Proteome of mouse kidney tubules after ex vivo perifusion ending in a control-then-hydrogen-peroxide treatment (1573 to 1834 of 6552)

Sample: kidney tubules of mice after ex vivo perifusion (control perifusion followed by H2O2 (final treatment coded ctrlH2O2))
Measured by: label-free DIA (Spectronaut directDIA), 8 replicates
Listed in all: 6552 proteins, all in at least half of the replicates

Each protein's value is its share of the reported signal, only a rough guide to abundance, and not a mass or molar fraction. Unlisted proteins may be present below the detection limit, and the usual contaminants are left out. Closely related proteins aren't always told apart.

Copper chaperone for superoxide dismutase (Ccs): 64 ppm; Oxygen-dependent coproporphyrinogen-III oxidase, mitochondrial (Cpox): 64 ppm; Large ribosomal subunit protein eL30 (Rpl30): 64 ppm; Plastin-1 (Pls1): 64 ppm; Lysosomal alpha-mannosidase (Man2b1): 64 ppm; Protein PRRC1 (Prrc1): 64 ppm; Methionine aminopeptidase 2 (Metap2): 64 ppm; Large ribosomal subunit protein bL19m (Mrpl19): 64 ppm; Sodium/calcium exchanger 1 (Slc8a1): 63 ppm; Medium-chain acyl-CoA ligase ACSF2, mitochondrial (Acsf2): 63 ppm; Synaptopodin (Synpo): 63 ppm; Mitochondrial import inner membrane translocase subunit Tim21 (Timm21): 63 ppm; COP9 signalosome complex subunit 5 (Cops5): 63 ppm; Trafficking protein particle complex subunit 3 (Trappc3): 63 ppm; Tetratricopeptide repeat protein 17 (Ttc17): 63 ppm, seen in 6 of 8; CDGSH iron-sulfur domain-containing protein 2 (Cisd2): 63 ppm; SH3 domain-binding glutamic acid-rich-like protein 3 (Sh3bgrl3): 63 ppm; Proteasome subunit alpha type-6 (Psma6): 63 ppm; Four and a half LIM domains protein 1 (Fhl1): 63 ppm; Aldehyde dehydrogenase family 16 member A1 (Aldh16a1): 63 ppm; Mitochondrial transcription rescue factor 1 (Mtres1): 63 ppm; Mitochondrial Rho GTPase 1 (Rhot1): 63 ppm; Neutral ceramidase (Asah2): 63 ppm; Galactokinase (Galk1): 62 ppm; Low molecular weight phosphotyrosine protein phosphatase (Acp1): 62 ppm.
High mobility group protein HMG-I/HMG-Y (Hmga1): 62 ppm; Caldesmon 1 (Cald1): 62 ppm; Transmembrane protein 254 (Tmem254): 62 ppm; Kynurenine--oxoglutarate transaminase 3 (Kyat3): 62 ppm; rRNA methyltransferase 3, mitochondrial (Mrm3): 62 ppm; Small ribosomal subunit protein mS39 (Ptcd3): 62 ppm; Laminin subunit alpha-1 (Lama1): 62 ppm; Heterogeneous nuclear ribonucleoprotein A/B (Hnrnpab): 62 ppm; FAD-linked sulfhydryl oxidase ALR (Gfer): 62 ppm; Dynactin subunit 3 (Dctn3): 62 ppm; Endoplasmic reticulum transmembrane helix translocase (Atp13a1): 62 ppm; Klotho (Kl): 61 ppm; Alpha-N-acetylgalactosaminidase (Naga): 61 ppm; Flotillin-2 (Flot2): 61 ppm; Rab11 family-interacting protein 5 (Rab11fip5): 61 ppm; Hyccin 2 (Hycc2): 61 ppm; NADH dehydrogenase [ubiquinone] 1 beta subcomplex subunit 1 (Ndufb1): 61 ppm; RNA-binding protein Raly (Raly): 61 ppm; Epidermal growth factor receptor kinase substrate 8-like protein 2 (Eps8l2): 61 ppm; Small ribosomal subunit protein mS27 (Mrps27): 61 ppm; Lysosomal protective protein (Ctsa): 61 ppm; Myb-binding protein 1A (Mybbp1a): 61 ppm; Protein transport protein Sec24A (Sec24a): 61 ppm; Platelet-activating factor acetylhydrolase 2, cytoplasmic (Pafah2): 60 ppm; Small ribosomal subunit protein uS15m (Mrps15): 60 ppm.
Mannosyl-oligosaccharide 1,2-alpha-mannosidase IA (Man1a1): 60 ppm; Exportin-7 (Xpo7): 60 ppm; Serine/threonine-protein kinase Sgk2 (Sgk2): 60 ppm; N-acylglucosamine 2-epimerase (Renbp): 60 ppm; Lysine--tRNA ligase (Kars1): 60 ppm; Ragulator complex protein LAMTOR1 (Lamtor1): 60 ppm; 5-formyltetrahydrofolate cyclo-ligase (Mthfsl): 60 ppm; Poly(U)-binding-splicing factor PUF60 (Puf60): 60 ppm; COP9 signalosome complex subunit 1 (Gps1): 60 ppm; Costars family protein ABRACL (Abracl): 60 ppm, seen in 7 of 8; Inositol 1,4,5-trisphosphate-gated calcium channel ITPR1 (Itpr1): 60 ppm; Ras-related protein Rab-5A (Rab5a): 60 ppm; Pre-mRNA-processing-splicing factor 8 (Prpf8): 60 ppm; Transmembrane protein 65 (Tmem65): 60 ppm; Keratin, type II cytoskeletal 7 (Krt7): 60 ppm; Pyruvate kinase PKLR (Pklr): 60 ppm; Serine/threonine-protein phosphatase CPPED1 (Cpped1): 60 ppm; Sorting nexin-9 (Snx9): 59 ppm; Charged multivesicular body protein 1B2 (Chmp1b2): 59 ppm; Cysteine and glycine-rich protein 1 (Csrp1): 59 ppm; Regenerating islet-derived protein 3-beta (Reg3b): 59 ppm; PRA1 family protein 3 (Arl6ip5): 59 ppm; AHNAK nucleoprotein (Ahnak): 59 ppm; AP-3 complex subunit beta-1 (Ap3b1): 59 ppm; Two pore calcium channel protein 1 (Tpcn1): 59 ppm.
Thioredoxin-like protein 1 (Txnl1): 59 ppm; Retinol dehydrogenase 14 (Rdh14): 59 ppm; Small ribosomal subunit protein mS33 (Mrps33): 59 ppm; Protein VAC14 homolog (Vac14): 59 ppm; Small ribosomal subunit protein uS9m (Mrps9): 59 ppm; Band 4.1-like protein 5 (Epb41l5): 59 ppm; Unconventional myosin-Vb (Myo5b): 59 ppm; Small glutamine-rich tetratricopeptide repeat-containing protein alpha (Sgta): 59 ppm; Processing of 1, ribonuclease P/MRP family, (S. cerevisiae) (Pop1): 58 ppm; 3-ketoacyl-CoA thiolase B, peroxisomal (Acaa1b): 58 ppm; Small ribosomal subunit protein bS6m (Mrps6): 58 ppm; Very-long-chain (3R)-3-hydroxyacyl-CoA dehydratase 2 (Hacd2): 58 ppm; Aminopeptidase B (Rnpep): 58 ppm; Galactose-1-phosphate uridylyltransferase (Galt): 58 ppm; SUMO-activating enzyme subunit 2 (Uba2): 58 ppm; Bifunctional purine biosynthesis protein ATIC (Atic): 58 ppm; Large ribosomal subunit protein bL21m (Mrpl21): 58 ppm; Eukaryotic translation initiation factor 3 subunit B (Eif3b): 58 ppm; Vacuolar protein-sorting-associated protein 25 (Vps25): 58 ppm; Ribose-phosphate pyrophosphokinase 2 (Prps2): 58 ppm; Talin-2 (Tln2): 58 ppm; Transcriptional regulator protein Pur-beta (Purb): 58 ppm; Cofilin-1 (Cfl1): 57 ppm; Surfeit locus protein 4 (Surf4): 57 ppm; AP-1 complex subunit mu-1 (Ap1m1): 57 ppm.
FAS-associated factor 2 (Faf2): 57 ppm; Splicing factor U2AF 35 kDa subunit (U2af1): 57 ppm; Polypeptide N-acetylgalactosaminyltransferase 11 (Galnt11): 57 ppm; Leukocyte elastase inhibitor A (Serpinb1a): 57 ppm; Cystathionine beta-synthase (Cbs): 57 ppm; Paxillin (Pxn): 57 ppm; S-adenosylhomocysteine hydrolase-like protein 1 (Ahcyl1): 57 ppm; U2 small nuclear ribonucleoprotein A' (Snrpa1): 57 ppm; Oligoribonuclease, mitochondrial (Rexo2): 57 ppm; Small ribosomal subunit protein mS29 (Dap3): 57 ppm; cAMP-regulated phosphoprotein 19 (Arpp19): 57 ppm; A-kinase anchor protein 1, mitochondrial (Akap1): 57 ppm; Ras-related protein Rap-1b (Rap1b): 57 ppm; Hydroxyproline dehydrogenase (Prodh2): 57 ppm; Y+L amino acid transporter 1 (Slc7a7): 57 ppm, seen in 7 of 8; Inosine triphosphate pyrophosphatase (Itpa): 57 ppm; Vacuolar fusion protein CCZ1 homolog (Ccz1): 56 ppm; Septin-7 (Septin7): 56 ppm; Probable aminopeptidase NPEPL1 (Npepl1): 56 ppm; Calcium load-activated calcium channel (Tmco1): 56 ppm; Short-chain dehydrogenase/reductase 3 (Dhrs3): 56 ppm; Solute carrier family 12 member 2 (Slc12a2): 56 ppm; Actin-related protein 2/3 complex subunit 5-like protein (Arpc5l): 56 ppm; Transmembrane protein 70, mitochondrial (Tmem70): 56 ppm; DnaJ homolog subfamily C member 11 (Dnajc11): 56 ppm.
H(+)/Cl(-) exchange transporter 5 (Clcn5): 56 ppm; Protein SCO2 homolog, mitochondrial (Sco2): 56 ppm; AP-2 complex subunit alpha-1 (Ap2a1): 56 ppm; Probable phospholipid-transporting ATPase IIA (Atp9a): 56 ppm; Dipeptidyl peptidase 3 (Dpp3): 56 ppm; Large ribosomal subunit protein uL13m (Mrpl13): 56 ppm; Secernin-2 (Scrn2): 56 ppm; SUN domain-containing ossification factor (Suco): 56 ppm; Probable N-acetyltransferase family 8 member 5 (Nat8f5): 56 ppm, seen in 7 of 8; Lon protease homolog 2, peroxisomal (Lonp2): 56 ppm; ATP-dependent RNA helicase SUPV3L1, mitochondrial (Supv3l1): 56 ppm; FAD-dependent oxidoreductase domain-containing protein 1 (Foxred1): 56 ppm; Interleukin enhancer-binding factor 3 (Ilf3): 56 ppm; Calmodulin-like protein 4 (Calml4): 56 ppm; Phosphatase and actin regulator 1 (Phactr1): 56 ppm; Cytochrome c oxidase assembly factor 7 (Coa7): 56 ppm; Golgi reassembly-stacking protein 2 (Gorasp2): 56 ppm; Programmed cell death protein 6 (Pdcd6): 55 ppm; Eukaryotic translation initiation factor 1A (Eif1a/Eif1ax): 55 ppm; Pleckstrin homology domain-containing family D member 1 (Plekhd1): 55 ppm; PAT complex subunit CCDC47 (Ccdc47): 55 ppm; Small ribosomal subunit protein mS35 (Mrps35): 55 ppm; Hepatocyte growth factor-regulated tyrosine kinase substrate (Hgs): 55 ppm; Malignant T-cell-amplified sequence 1 (Mcts1): 55 ppm; Ubiquitin carboxyl-terminal hydrolase MINDY-1 (Mindy1): 55 ppm.
Ubiquitin thioesterase OTUB1 (Otub1): 55 ppm; Arginine and glutamate-rich protein 1 (Arglu1): 55 ppm; AarF domain-containing protein kinase 1 (Adck1): 55 ppm; Methionine--tRNA ligase, cytoplasmic (Mars1): 55 ppm; Myosin-14 (Myh14): 55 ppm; Plectin (Plec): 55 ppm; N-acetylgalactosamine kinase (Galk2): 55 ppm; Uridine 5'-monophosphate synthase (Umps): 55 ppm; Plakophilin-4 (Pkp4): 55 ppm; High mobility group protein B2 (Hmgb2): 55 ppm; Protein NDRG2 (Ndrg2): 55 ppm; Cytochrome P450 4A12A (Cyp4a12a): 55 ppm; Zyxin (Zyx): 55 ppm; Small ribosomal subunit protein eS24 (Rps24): 55 ppm; NudC domain-containing protein 2 (Nudcd2): 54 ppm; Small ribosomal subunit protein mS25 (Mrps25): 54 ppm; Small ribosomal subunit protein eS28 (Rps28): 54 ppm; Glutamate--cysteine ligase catalytic subunit (Gclc): 54 ppm; Small ribosomal subunit protein eS21 (Rps21): 54 ppm; Lysocardiolipin acyltransferase 1 (Lclat1): 54 ppm; Eukaryotic peptide chain release factor subunit 1 (Etf1): 54 ppm; Caveolae-associated protein 1 (Cavin1): 54 ppm; Histone-binding protein RBBP4 (Rbbp4): 54 ppm; Dephospho-CoA kinase domain-containing protein (Dcakd): 54 ppm; Probable ATP-dependent RNA helicase DDX6 (Ddx6): 54 ppm.
Calpain small subunit 1 (Capns1): 54 ppm; Cordon-bleu protein-like 1 (Cobll1): 54 ppm; Ubiquitin-conjugating enzyme E2 D3 (Ube2d3/Ube2d2): 54 ppm; Protein deacetylase HDAC6 (Hdac6): 54 ppm; Phosphoenolpyruvate carboxykinase [GTP], mitochondrial (Pck2): 54 ppm; Serine/threonine-protein phosphatase 2A activator (Ptpa): 54 ppm; H/ACA ribonucleoprotein complex subunit 1 (Gar1): 54 ppm; Iron-sulfur cluster transfer protein NUBPL (Nubpl): 54 ppm; NADH dehydrogenase [ubiquinone] 1 alpha subcomplex assembly factor 2 (Ndufaf2): 54 ppm; 26S proteasome non-ATPase regulatory subunit 5 (Psmd5): 54 ppm; Ubiquinol-cytochrome c reductase complex assembly factor 2 (Uqcc2): 54 ppm; Apolipoprotein E (Apoe): 54 ppm; Tumor susceptibility gene 101 protein (Tsg101): 54 ppm; Charged multivesicular body protein 2a (Chmp2a): 53 ppm; Obg-like ATPase 1 (Ola1): 53 ppm; cAMP-dependent protein kinase catalytic subunit beta (Prkacb): 53 ppm; Large ribosomal subunit protein uL15m (Mrpl15): 53 ppm; FGGY carbohydrate kinase domain-containing protein (Fggy): 53 ppm; FAST kinase domain-containing protein 4 (Tbrg4): 53 ppm; SERPINE1 mRNA-binding protein 1 (Serbp1): 53 ppm; Acetyl-coenzyme A transporter 1 (Slc33a1): 53 ppm; Sphingosine-1-phosphate phosphatase 1 (Sgpp1): 53 ppm; Major urinary protein 20 (Mup20): 53 ppm; Calmin (Clmn): 53 ppm; KH domain-containing RNA-binding protein QKI (Qki): 53 ppm.
Acyl-coenzyme A thioesterase 6 (Acot6): 53 ppm; Trafficking protein particle complex subunit 4 (Trappc4): 53 ppm; Sorting nexin-29 (Snx29): 53 ppm; Meprin A subunit beta (Mep1b): 53 ppm; Cysteine-rich protein 1 (Crip1): 53 ppm; Muscleblind-like protein 2 (Mbnl2): 53 ppm; GMP reductase 1 (Gmpr): 53 ppm; Ras-related protein Rab-17 (Rab17): 53 ppm; 7-dehydrocholesterol reductase (Dhcr7): 53 ppm; S-methyl-5'-thioadenosine phosphorylase (Mtap): 53 ppm; GPI-anchor transamidase component PIGS (Pigs): 53 ppm; Polypeptide N-acetylgalactosaminyltransferase 3 (Galnt3): 53 ppm; Protein NDRG3 (Ndrg3): 52 ppm; Solute carrier family 12 member 6 (Slc12a6): 52 ppm; Transmembrane p24 trafficking protein 7 (Tmed7): 52 ppm; Ras-related GTP-binding protein A (Rraga): 52 ppm; Bifunctional 3'-phosphoadenosine 5'-phosphosulfate synthase 1 (Papss1): 52 ppm; Tubulin-folding cofactor B (Tbcb): 52 ppm; Non-POU domain-containing octamer-binding protein (Nono): 52 ppm; ATP-binding cassette sub-family F member 2 (Abcf2): 52 ppm; Glycine cleavage system H protein, mitochondrial (Gcsh): 52 ppm; Serine/threonine-protein phosphatase PGAM5, mitochondrial (Pgam5): 52 ppm; Protein scribble homolog (Scrib): 52 ppm; HCLS1-binding protein 3 (Hs1bp3): 52 ppm; Glutathione S-transferase 3, mitochondrial (Mgst3): 52 ppm.
Peripheral plasma membrane protein CASK (Cask): 52 ppm; Acylglycerol kinase, mitochondrial (Agk): 51 ppm; SWI/SNF-related matrix-associated actin-dependent regulator of chromatin subfamily A member 5 (Smarca5): 51 ppm; Large ribosomal subunit protein mL46 (Mrpl46): 51 ppm; SRA stem-loop-interacting RNA-binding protein, mitochondrial (Slirp): 51 ppm; Cleavage and polyadenylation specificity factor subunit 6 (Cpsf6): 51 ppm; Erlin-1 (Erlin1): 51 ppm; Cytosolic Fe-S cluster assembly factor NUBP2 (Nubp2): 51 ppm; Small ribosomal subunit protein eS10 (Rps10): 51 ppm; Nuclear transport factor 2 (Nutf2): 51 ppm; Small ribosomal subunit protein bS16m (Mrps16): 51 ppm; Endoplasmic reticulum-Golgi intermediate compartment protein 3 (Ergic3): 51 ppm; AP-1 complex subunit sigma-1A (Ap1s1): 51 ppm; Cell growth regulator with EF hand domain protein 1 (Cgref1): 51 ppm; Rap1 GTPase-GDP dissociation stimulator 1 (Rap1gds1): 51 ppm; Dimethylaniline monooxygenase [N-oxide-forming] 4 (Fmo4): 51 ppm; Solute carrier organic anion transporter family member 1A6 (Slco1a6): 51 ppm; Galactocerebrosidase (Galc): 51 ppm; Protein CEBPZOS (Cebpzos): 51 ppm; Pyrroline-5-carboxylate reductase 3 (Pycr3): 51 ppm; ADP-ribose glycohydrolase MACROD1 (Macrod1): 51 ppm; Lysine-specific histone demethylase 1A (Kdm1a): 51 ppm; APOBEC1 complementation factor (A1cf): 51 ppm; Splicing factor 3B subunit 1 (Sf3b1): 51 ppm; Unconventional myosin-VIIb (Myo7b): 51 ppm.
Transcription elongation factor SPT4-A (Supt4h1a/Supt4h1b): 50 ppm; Large ribosomal subunit protein uL2m (Mrpl2): 50 ppm; Basal cell adhesion molecule (Bcam): 50 ppm; Calumenin (Calu): 50 ppm; Phosphatidylserine synthase 2 (Ptdss2): 50 ppm; Beta-galactosidase-1-like protein (Glb1l): 50 ppm; Plexin-B2 (Plxnb2): 50 ppm; Ectonucleotide pyrophosphatase/phosphodiesterase family member 3 (Enpp3): 50 ppm; Aspartate--tRNA ligase, mitochondrial (Dars2): 50 ppm; Diphosphoinositol polyphosphate phosphohydrolase 2 (Nudt4): 50 ppm; Poly(rC)-binding protein 1 (Pcbp1): 50 ppm; Brother of CDO (Boc): 50 ppm.